## CUB domain-containing protein 1 (Cdcp1) in Mus musculus

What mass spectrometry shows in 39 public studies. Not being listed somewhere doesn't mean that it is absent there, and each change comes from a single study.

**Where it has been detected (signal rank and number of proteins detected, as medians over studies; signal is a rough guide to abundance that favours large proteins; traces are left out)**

- intestinal epithelial cells: rank 2300 of 7300 (1 study)
- colon epithelial cells: rank 2200 of 6800 (3 studies, 1700 to 2200)
- small intestine epithelium: rank 2000 of 4900 (1 study)
- colon epithelium (Mus musculus with Citrobacter rodentium): rank 2400 of 6300 (1 study)
- cortical thymic epithelial cells: rank 1700 of 2900 (1 study)
- pancreas: rank 2900 of 7400 (2 studies, 1200 to 4600)
- jejunum: rank 3000 of 7600 (2 studies, 1400 to 4600)
- colon: rank 3500 of 8800 (3 studies, 980 to 4500)
- intestine: rank 2700 of 5300 (2 studies, 1600 to 3900)
- LM3 cells: rank 3000 of 5800 (1 study)
- kidney medullary cells: rank 2600 of 4200 (1 study)
- pancreatic islets: rank 3700 of 8400 (3 studies, 2300 to 3800)
- small cell lung cancer cells: rank 3100 of 5700 (1 study)
- mIMCD3 cells: rank 3300 of 5400 (1 study)
- MIN6 cells: rank 4300 of 8300 (1 study)
- paw skin: rank 4000 of 6900 (2 studies, 3500 to 4400)
- small intestine: rank 4200 of 6900 (1 study)
- proximal colon: rank 4000 of 5900 (1 study)
- ileum: rank 4200 of 6100 (1 study)
- kidney: rank 4600 of 7400 (3 studies, 4000 to 6700)
- kidney tubules: rank 4500 of 6600 (1 study)
- large intestine: rank 5000 of 7300 (1 study)
- lung: rank 6000 of 9700 (1 study)

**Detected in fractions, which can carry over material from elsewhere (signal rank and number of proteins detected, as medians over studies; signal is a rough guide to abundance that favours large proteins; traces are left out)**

- TKE2 cells, extracellular vesicles: rank 300 of 1200 (1 study)

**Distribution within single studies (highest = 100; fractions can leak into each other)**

- fractions of 4T1 cells: motile vesicles 100, small extracellular vesicles 44, blebbisomes 16, large extracellular vesicles 5, down to 2800 g pellet 5

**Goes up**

- wild-type C. rodentium-attached cells (6 dpi) vs uninfected [EpCAM+ colonic epithelial cells sorted from distal colon of C57BL/6 mice]: 1.6-fold (n=3)
- CRM12 C. rodentium-attached cells (6 dpi) vs uninfected [EpCAM+ colonic epithelial cells sorted from distal colon of C57BL/6 mice]: 1.5-fold (n=3)
- wild-type Citrobacter rodentium infection vs uninfected [intestinal epithelial cells isolated from the colon of mice]: 1.4-fold (n=2)
- CGI-58 ASO vs control ASO, both on CDAHFD [liver of mice fed a choline-deficient, L-amino acid-defined, high-fat diet]: 1.6-fold (n=6)

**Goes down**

- trametinib plus nintedanib (3 days) vs untreated [secreted proteins in concentrated culture supernatant of mouse 9091 pancreatic cancer cells]: 1.5-fold (n=3)
- differentiated enterocyte-like state (Wnt inhibition with IWP-2) vs crypt-like state (Wnt stimulation with CHIR99021) [mini-gut organoids grown from mouse Lgr5+ intestinal stem cells in Matrigel]: 1.6-fold (n=3)
- differentiated (Wnt inhibition, IWP-2) vs crypt-like (Wnt stimulation, CHIR99021) [mini-gut organoids grown in Matrigel from mouse Lgr5+ intestinal stem cells]: 1.6-fold (n=3)
- Foxn1 overexpression vs GFP control, both in normoxia [cultured mouse keratinocytes co-cultured with dermal fibroblasts]: 1.5-fold
- Foxn1 overexpression vs GFP control, both in hypoxia [cultured mouse keratinocytes co-cultured with dermal fibroblasts]: 1.6-fold

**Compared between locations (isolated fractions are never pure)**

- MoVes vs small EVs [extracellular vesicles from mouse 4T1 breast cancer cells]: 2.5-fold higher (n=3)
- MoVes vs large EVs [extracellular vesicles from mouse 4T1 breast cancer cells]: 17-fold higher (n=3)